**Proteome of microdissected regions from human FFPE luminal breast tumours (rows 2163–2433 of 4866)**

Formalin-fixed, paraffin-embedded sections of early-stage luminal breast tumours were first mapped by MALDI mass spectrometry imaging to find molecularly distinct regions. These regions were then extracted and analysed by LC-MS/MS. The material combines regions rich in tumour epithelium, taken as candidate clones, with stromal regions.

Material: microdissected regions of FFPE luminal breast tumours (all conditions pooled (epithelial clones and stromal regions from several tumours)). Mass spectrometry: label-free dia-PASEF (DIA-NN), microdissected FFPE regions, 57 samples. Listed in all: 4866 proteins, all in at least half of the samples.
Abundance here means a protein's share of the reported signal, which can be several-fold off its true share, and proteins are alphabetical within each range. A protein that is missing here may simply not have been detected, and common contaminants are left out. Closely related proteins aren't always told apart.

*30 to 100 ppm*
- AASDHPPT (L-aminoadipate-semialdehyde dehydrogenase-phosphopantetheinyl transferase) [Q9NRN7]
- ABR (Active breakpoint cluster region-related protein) [Q12979]
- ACOT7 (Cytosolic acyl coenzyme A thioester hydrolase) [O00154]
- ADSL (Adenylosuccinate lyase) [P30566]
- AGFG1 (Arf-GAP domain and FG repeat-containing protein 1) [P52594]
- AHCTF1 (Protein ELYS) [Q8WYP5]
- AIMP1 (Aminoacyl tRNA synthase complex-interacting multifunctional protein 1) [Q12904]
- AKAP1 (A-kinase anchor protein 1, mitochondrial) [Q92667]
- AKAP10 (A-kinase anchor protein 10, mitochondrial) [O43572]
- ANKHD1 (Ankyrin repeat and KH domain-containing protein 1) [Q8IWZ3]
- AP1G1 (AP-1 complex subunit gamma-1) [O43747]
- APOO (MICOS complex subunit MIC26) [Q9BUR5]
- ARID1A (AT-rich interactive domain-containing protein 1A) [O14497]
- ARRB1 (Beta-arrestin-1) [P49407]
- ASH2L (Set1/Ash2 histone methyltransferase complex subunit ASH2) [Q9UBL3]
- ASPSCR1 (Tether containing UBX domain for GLUT4) [Q9BZE9]
- ATG3 (Ubiquitin-like-conjugating enzyme ATG3) [Q9NT62]
- ATP5MF (ATP synthase F(0) complex subunit f, mitochondrial) [P56134]
- ATXN10 (Ataxin-10) [Q9UBB4]
- AUH (Methylglutaconyl-CoA hydratase, mitochondrial) [Q13825]
- BAG2 (BAG family molecular chaperone regulator 2) [O95816]
- BCAR1 (Breast cancer anti-estrogen resistance protein 1) [P56945]
- BDH1 (D-beta-hydroxybutyrate dehydrogenase, mitochondrial) [Q02338]
- BID (BH3-interacting domain death agonist) [P55957]
- BLOC1S3 (Biogenesis of lysosome-related organelles complex 1 subunit 3) [Q6QNY0]
- BOP1 (Ribosome biogenesis protein BOP1) [Q14137]
- BUD23 (18S rRNA (guanine-N(7))-methyltransferase) [O43709]
- C1orf198 (Uncharacterized protein C1orf198) [Q9H425]
- CARMIL1 (F-actin-uncapping protein LRRC16A) [Q5VZK9]
- CASP3 (Caspase-3) [P42574]
- CASP7 (Caspase-7) [P55210]
- CCDC6 (Coiled-coil domain-containing protein 6) [Q16204]
- CD14 (Monocyte differentiation antigen CD14) [P08571]
- CDK11B (Cyclin-dependent kinase 11B) [P21127]
- CEP170 (Centrosomal protein of 170 kDa) [Q5SW79]
- CFDP1 (Craniofacial development protein 1) [Q9UEE9]
- CLEC11A (C-type lectin domain family 11 member A) [Q9Y240]
- CLPP (ATP-dependent Clp protease proteolytic subunit, mitochondrial) [Q16740]
- COASY (Bifunctional coenzyme A synthase) [Q13057]
- CPT1A (Carnitine O-palmitoyltransferase 1, liver isoform) [P50416]
- CRTC1 (CREB-regulated transcription coactivator 1) [Q6UUV9]
- CRYL1 (Lambda-crystallin homolog) [Q9Y2S2]
- CSTF2T (Cleavage stimulation factor subunit 2 tau variant) [Q9H0L4]
- CTSH (Pro-cathepsin H) [P09668]
- CUL4A (Cullin-4A) [Q13619]
- CUL4B (Cullin-4B) [Q13620]
- CYP20A1 (Cytochrome P450 20A1) [Q6UW02]
- CYTH1 (Cytohesin-1) [Q15438]
- DCAF7 (DDB1- and CUL4-associated factor 7) [P61962]
- DCLK1 (Serine/threonine-protein kinase DCLK1) [O15075]
- DCTN3 (Dynactin subunit 3) [O75935]
- DEF6 (Differentially expressed in FDCP 6 homolog) [Q9H4E7]
- DKC1 (H/ACA ribonucleoprotein complex subunit DKC1) [O60832]
- DNAJB6 (DnaJ homolog subfamily B member 6) [O75190]
- DNPH1 (5-hydroxymethyl-dUMP N-hydrolase) [O43598]
- DPF2 (Zinc finger protein ubi-d4) [Q92785]
- DPM3 (Dolichol-phosphate mannosyltransferase subunit 3) [Q9P2X0]
- DPYD (Dihydropyrimidine dehydrogenase [NADP(+)]) [Q12882]
- EBNA1BP2 (Probable rRNA-processing protein EBP2) [Q99848]
- ECPAS (Proteasome adapter and scaffold protein ECM29) [Q5VYK3]
- EFEMP1 (EGF-containing fibulin-like extracellular matrix protein 1) [Q12805]
- EIF1 (Eukaryotic translation initiation factor 1) [P41567]
- EIF3J (Eukaryotic translation initiation factor 3 subunit J) [O75822]
- EIF4E (Eukaryotic translation initiation factor 4E) [P06730]
- EPM2AIP1 (EPM2A-interacting protein 1) [Q7L775]
- EPN1 (Epsin-1) [Q9Y6I3]
- EPS15 (Epidermal growth factor receptor substrate 15) [P42566]
- ERLIN2 (Erlin-2) [O94905]
- ESRP1 (Epithelial splicing regulatory protein 1) [Q6NXG1]
- EXOC8 (Exocyst complex component 8) [Q8IYI6]
- FAF2 (FAS-associated factor 2) [Q96CS3]
- FAM120C (Constitutive coactivator of PPAR-gamma-like protein 2) [Q9NX05]
- FARSA (Phenylalanine--tRNA ligase alpha subunit) [Q9Y285]
- FBLIM1 (Filamin-binding LIM protein 1) [Q8WUP2]
- FBLN5 (Fibulin-5) [Q9UBX5]
- FGD3 (FYVE, RhoGEF and PH domain-containing protein 3) [Q5JSP0]
- FHL2 (Four and a half LIM domains protein 2) [Q14192]
- FKBP11 (Peptidyl-prolyl cis-trans isomerase FKBP11) [Q9NYL4]
- FMNL1 (Formin-like protein 1) [O95466]
- FYCO1 (FYVE and coiled-coil domain-containing protein 1) [Q9BQS8]
- GALNT2 (Polypeptide N-acetylgalactosaminyltransferase 2) [Q10471]
- GCA (Grancalcin) [P28676]
- GGPS1 (Geranylgeranyl pyrophosphate synthase) [O95749]
- GIGYF2 (GRB10-interacting GYF protein 2) [Q6Y7W6]
- GNPNAT1 (Glucosamine 6-phosphate N-acetyltransferase) [Q96EK6]
- GOLGA2 (Golgin subfamily A member 2) [Q08379]
- GRIPAP1 (GRIP1-associated protein 1) [Q4V328]
- GTF3C1 (General transcription factor 3C polypeptide 1) [Q12789]
- GTPBP1 (GTP-binding protein 1) [O00178]
- GTPBP4 (GTP-binding protein 4) [Q9BZE4]
- HAAO (3-hydroxyanthranilate 3,4-dioxygenase) [P46952]
- HDGFL2 (Hepatoma-derived growth factor-related protein 2) [Q7Z4V5]
- HERC4 (Probable E3 ubiquitin-protein ligase HERC4) [Q5GLZ8]
- HINT3 (Adenosine 5'-monophosphoramidase HINT3) [Q9NQE9]
- HMBS (Porphobilinogen deaminase) [P08397]
- HSD17B12 (Very-long-chain 3-oxoacyl-CoA reductase) [Q53GQ0]
- HYI (Putative hydroxypyruvate isomerase) [Q5T013]
- ICAM1 (Intercellular adhesion molecule 1) [P05362]
- IL18 (Interleukin-18) [Q14116]
- INPPL1 (Phosphatidylinositol 3,4,5-trisphosphate 5-phosphatase 2) [O15357]
- IRF2BP1 (Interferon regulatory factor 2-binding protein 1) [Q8IU81]
- IRS1 (Insulin receptor substrate 1) [P35568]
- ITGA5 (Integrin alpha-5) [P08648]
- ITIH3 (Inter-alpha-trypsin inhibitor heavy chain H3) [Q06033]
- ITPK1 (Inositol-tetrakisphosphate 1-kinase) [Q13572]
- KGD4 (Alpha-ketoglutarate dehydrogenase component 4) [P82909]
- KIF1B (Kinesin-like protein KIF1B) [O60333]
- KPNA3 (Importin subunit alpha-4) [O00505]
- KRT20 (Keratin, type I cytoskeletal 20) [P35900]
- KYAT3 (Kynurenine--oxoglutarate transaminase 3) [Q6YP21]
- LAMA4 (Laminin subunit alpha-4) [Q16363]
- LAMTOR5 (Ragulator complex protein LAMTOR5) [O43504]
- LARP7 (La-related protein 7) [Q4G0J3]
- LIG3 (DNA ligase 3) [P49916]
- LIMCH1 (LIM and calponin homology domains-containing protein 1) [Q9UPQ0]
- LONP1 (Lon protease homolog, mitochondrial) [P36776]
- LRRC20 (Leucine-rich repeat-containing protein 20) [Q8TCA0]
- LTBP2 (Latent-transforming growth factor beta-binding protein 2) [Q14767]
- LZIC (Protein LZIC) [Q8WZA0]
- MAP7D1 (MAP7 domain-containing protein 1) [Q3KQU3]
- MAX (Protein max) [P61244]
- MCAM (Cell surface glycoprotein MUC18) [P43121]
- MCM2 (DNA replication licensing factor MCM2) [P49736]
- MCM3 (DNA replication licensing factor MCM3) [P25205]
- MCM6 (DNA replication licensing factor MCM6) [Q14566]
- MCTS1 (Malignant T-cell-amplified sequence 1) [Q9ULC4]
- MDC1 (Mediator of DNA damage checkpoint protein 1) [Q14676]
- METAP2 (Methionine aminopeptidase 2) [P50579]
- MFAP1 (Microfibrillar-associated protein 1) [P55081]
- MGST2 (Microsomal glutathione S-transferase 2) [Q99735]
- MIA2 (Melanoma inhibitory activity protein 2) [Q96PC5]
- MICAL1 ([F-actin]-monooxygenase MICAL1) [Q8TDZ2]
- MMTAG2 (Multiple myeloma tumor-associated protein 2) [Q9BU76]
- MPRIP (Myosin phosphatase Rho-interacting protein) [Q6WCQ1]
- MRC2 (C-type mannose receptor 2) [Q9UBG0]
- MRPL13 (Large ribosomal subunit protein uL13m) [Q9BYD1]
- MRPL37 (Large ribosomal subunit protein mL37) [Q9BZE1]
- MRPL43 (Large ribosomal subunit protein mL43) [Q8N983]
- MRPS22 (Small ribosomal subunit protein mS22) [P82650]
- MRPS35 (Small ribosomal subunit protein mS35) [P82673]
- MSRB2 (Methionine-R-sulfoxide reductase B2, mitochondrial) [Q9Y3D2]
- MTOR (Serine/threonine-protein kinase mTOR) [P42345]
- MYO1B (Unconventional myosin-Ib) [O43795]
- MYO1D (Unconventional myosin-Id) [O94832]
- MYO1G (Unconventional myosin-Ig) [B0I1T2]
- NAA15 (N-alpha-acetyltransferase 15, NatA auxiliary subunit) [Q9BXJ9]
- NDUFA6 (NADH dehydrogenase [ubiquinone] 1 alpha subcomplex subunit 6) [P56556]
- NDUFA8 (NADH dehydrogenase [ubiquinone] 1 alpha subcomplex subunit 8) [P51970]
- NDUFB9 (NADH dehydrogenase [ubiquinone] 1 beta subcomplex subunit 9) [Q9Y6M9]
- NDUFS7 (NADH dehydrogenase [ubiquinone] iron-sulfur protein 7, mitochondrial) [O75251]
- NEFL (Neurofilament light polypeptide) [P07196]
- NEMF (Ribosome quality control complex subunit NEMF) [O60524]
- NFKB2 (Nuclear factor NF-kappa-B p100 subunit) [Q00653]
- NFS1 (Cysteine desulfurase) [Q9Y697]
- NMRAL1 (NmrA-like family domain-containing protein 1) [Q9HBL8]
- NOLC1 (Nucleolar and coiled-body phosphoprotein 1) [Q14978]
- NPEPL1 (Probable aminopeptidase NPEPL1) [Q8NDH3]
- NPLOC4 (Nuclear protein localization protein 4 homolog) [Q8TAT6]
- NRDC (Nardilysin) [O43847]
- NT5C (5'(3')-deoxyribonucleotidase, cytosolic type) [Q8TCD5]
- NT5DC1 (5'-nucleotidase domain-containing protein 1) [Q5TFE4]
- NUMB (Protein numb homolog) [P49757]
- NUP43 (Nucleoporin Nup43) [Q8NFH3]
- OPA1 (Dynamin-like GTPase OPA1, mitochondrial) [O60313]
- PAF1 (RNA polymerase II-associated factor 1 homolog) [Q8N7H5]
- PAPOLA (Poly(A) polymerase alpha) [P51003]
- PARP10 (Protein mono-ADP-ribosyltransferase PARP10) [Q53GL7]
- PBDC1 (Protein PBDC1) [Q9BVG4]
- PBRM1 (Protein polybromo-1) [Q86U86]
- PCBD2 (Pterin-4-alpha-carbinolamine dehydratase 2) [Q9H0N5]
- PCCA (Propionyl-CoA carboxylase alpha chain, mitochondrial) [P05165]
- PCYT2 (Ethanolamine-phosphate cytidylyltransferase) [Q99447]
- PDE12 (2',5'-phosphodiesterase 12) [Q6L8Q7]
- PDS5A (Sister chromatid cohesion protein PDS5 homolog A) [Q29RF7]
- PECAM1 (Platelet endothelial cell adhesion molecule) [P16284]
- PGP (Glycerol-3-phosphate phosphatase) [A6NDG6]
- PHF2 (Lysine-specific demethylase PHF2) [O75151]
- PHYHD1 (Phytanoyl-CoA dioxygenase domain-containing protein 1) [Q5SRE7]
- PIN4 (Peptidyl-prolyl cis-trans isomerase NIMA-interacting 4) [Q9Y237]
- PITPNA (Phosphatidylinositol transfer protein alpha isoform) [Q00169]
- PKN2 (Serine/threonine-protein kinase N2) [Q16513]
- PLCG2 (1-phosphatidylinositol 4,5-bisphosphate phosphodiesterase gamma-2) [P16885]
- PLIN1 (Perilipin-1) [O60240]
- PNKP (Bifunctional polynucleotide phosphatase/kinase) [Q96T60]
- PNPT1 (Polyribonucleotide nucleotidyltransferase 1, mitochondrial) [Q8TCS8]
- POLR2E (DNA-directed RNA polymerases I, II, and III subunit RPABC1) [P19388]
- PPA2 (Inorganic pyrophosphatase 2, mitochondrial) [Q9H2U2]
- PPFIBP2 (Liprin-beta-2) [Q8ND30]
- PPP1R2 (Protein phosphatase inhibitor 2) [P41236]
- PPP1R21 (Protein phosphatase 1 regulatory subunit 21) [Q6ZMI0]
- PPP1R9B (Neurabin-2) [Q96SB3]
- PPP2R2A (Serine/threonine-protein phosphatase 2A 55 kDa regulatory subunit B alpha isoform) [P63151]
- PPP3CB (Serine/threonine-protein phosphatase 2B catalytic subunit beta isoform) [P16298]
- PREB (Guanine nucleotide-exchange factor SEC12) [Q9HCU5]
- PRKACA (cAMP-dependent protein kinase catalytic subunit alpha) [P17612]
- PRPF31 (U4/U6 small nuclear ribonucleoprotein Prp31) [Q8WWY3]
- PRR15 (Proline-rich protein 15) [Q8IV56]
- PSMD10 (26S proteasome non-ATPase regulatory subunit 10) [O75832]
- PTBP3 (Polypyrimidine tract-binding protein 3) [O95758]
- PTER (N-acetyltaurine hydrolase) [Q96BW5]
- PTGIS (Prostacyclin synthase) [Q16647]
- PTTG1IP (Pituitary tumor-transforming gene 1 protein-interacting protein) [P53801]
- PYM1 (Partner of Y14 and mago) [Q9BRP8]
- Q6ZSR9 (Uncharacterized protein FLJ45252)
- RAB24 (Ras-related protein Rab-24) [Q969Q5]
- RAB4A (Ras-related protein Rab-4A) [P20338]
- RAB8B (Ras-related protein Rab-8B) [Q92930]
- RABGGTA (Geranylgeranyl transferase type-2 subunit alpha) [Q92696]
- RABGGTB (Geranylgeranyl transferase type-2 subunit beta) [P53611]
- RAD21 (Double-strand-break repair protein rad21 homolog) [O60216]
- RBM5 (RNA-binding protein 5) [P52756]
- RBPMS (RNA-binding protein with multiple splicing) [Q93062]
- RDH13 (Retinol dehydrogenase 13) [Q8NBN7]
- RFC5 (Replication factor C subunit 5) [P40937]
- RIC8A (Chaperone Ric-8A) [Q9NPQ8]
- RIOX1 (Ribosomal oxygenase 1) [Q9H6W3]
- RPS6KA3 (Ribosomal protein S6 kinase alpha-3) [P51812]
- RSL1D1 (Ribosomal L1 domain-containing protein 1) [O76021]
- SCAMP1 (Secretory carrier-associated membrane protein 1) [O15126]
- SCLY (Selenocysteine lyase) [Q96I15]
- SCO1 (Protein SCO1 homolog, mitochondrial) [O75880]
- SEC24A (Protein transport protein Sec24A) [O95486]
- SERPINA5 (Plasma serine protease inhibitor) [P05154]
- SH3BP1 (SH3 domain-binding protein 1) [Q9Y3L3]
- SH3KBP1 (SH3 domain-containing kinase-binding protein 1) [Q96B97]
- SIRT2 (NAD-dependent protein deacetylase sirtuin-2) [Q8IXJ6]
- SKIC2 (Superkiller complex protein 2) [Q15477]
- SLC1A5 (Neutral amino acid transporter B(0)) [Q15758]
- SMARCC1 (SWI/SNF complex subunit SMARCC1) [Q92922]
- SNRPB2 (U2 small nuclear ribonucleoprotein B'') [P08579]
- SNX27 (Sorting nexin-27) [Q96L92]
- SORBS2 (Sorbin and SH3 domain-containing protein 2) [O94875]
- SPCS3 (Signal peptidase complex subunit 3) [P61009]
- SPEN (Msx2-interacting protein) [Q96T58]
- SRP68 (Signal recognition particle subunit SRP68) [Q9UHB9]
- STAT3 (Signal transducer and activator of transcription 3) [P40763]
- STRN3 (Striatin-3) [Q13033]
- STRN4 (Striatin-4) [Q9NRL3]
- SUGT1 (Protein SGT1 homolog) [Q9Y2Z0]
- SYNE2 (Nesprin-2) [Q8WXH0]
- SYNJ2BP (Synaptojanin-2-binding protein) [P57105]
- SYPL1 (Synaptophysin-like protein 1) [Q16563]
- SZRD1 (SUZ RNA-binding domain-containing) [Q7Z422]
- TBC1D15 (TBC1 domain family member 15) [Q8TC07]
- TBC1D5 (TBC1 domain family member 5) [Q92609]
- TCOF1 (Treacle protein) [Q13428]
- THOP1 (Thimet oligopeptidase) [P52888]
- TMA7 (Translation machinery-associated protein 7) [Q9Y2S6]
- TOMM22 (Mitochondrial import receptor subunit TOM22 homolog) [Q9NS69]
- TPPP3 (Tubulin polymerization-promoting protein family member 3) [Q9BW30]
- TRADD (Tumor necrosis factor receptor type 1-associated DEATH domain protein) [Q15628]
- TRIP12 (E3 ubiquitin-protein ligase TRIP12) [Q14669]
- TRMT5 (tRNA (guanine(37)-N(1))-methyltransferase) [Q32P41]
- TSFM (Elongation factor Ts, mitochondrial) [P43897]
- TSSC4 (U5 small nuclear ribonucleoprotein TSSC4) [Q9Y5U2]
- UBE2V2 (Ubiquitin-conjugating enzyme E2 variant 2) [Q15819]
- UQCRQ (Cytochrome b-c1 complex subunit 8) [O14949]
- VAMP2 (Vesicle-associated membrane protein 2) [P63027]
- VDAC3 (Non-selective voltage-gated ion channel VDAC3) [Q9Y277]
- VPS11 (Vacuolar protein sorting-associated protein 11 homolog) [Q9H270]
- VPS52 (Vacuolar protein sorting-associated protein 52 homolog) [Q8N1B4]
- WAS (Actin nucleation-promoting factor WAS) [P42768]
- WBP11 (WW domain-binding protein 11) [Q9Y2W2]
- WDR26 (WD repeat-containing protein 26) [Q9H7D7]
- WDR37 (WD repeat-containing protein 37) [Q9Y2I8]
- WDR77 (Methylosome protein WDR77) [Q9BQA1]
- YTHDC1 (YTH domain-containing protein 1) [Q96MU7]
- ZFYVE19 (Abscission/NoCut checkpoint regulator) [Q96K21]
- ZNF185 (Zinc finger protein 185) [O15231]
- ZNF706 (Zinc finger protein 706) [Q9Y5V0]
- ZRANB2 (Zinc finger Ran-binding domain-containing protein 2) [O95218]